Title: LCBK1 – Sphingoid long-chain bases kinase 1 in Arabidopsis thaliana [Q9LRB0]

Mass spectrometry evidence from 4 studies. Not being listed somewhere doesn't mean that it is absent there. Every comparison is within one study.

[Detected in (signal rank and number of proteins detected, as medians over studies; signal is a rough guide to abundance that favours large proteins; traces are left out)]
root | no. 4100 of 7800 (2 studies, 3100 to 5000)

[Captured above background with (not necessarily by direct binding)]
streptavidin pull-downs from roots of Arabidopsis thaliana seedlings fed biotin; CASP1-TurboID vs cytosolic TurboID: 22× (n=3)

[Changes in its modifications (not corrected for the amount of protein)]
K450 ubiquitination (K-ε-GG) (Q9LRB0): 10-day-old Arabidopsis thaliana seedlings; dexamethasone (10 µM, 6 h, VND7 induction) vs mock, in VND7-VP16-GR line: quantified only in VND7 DEX (n=4)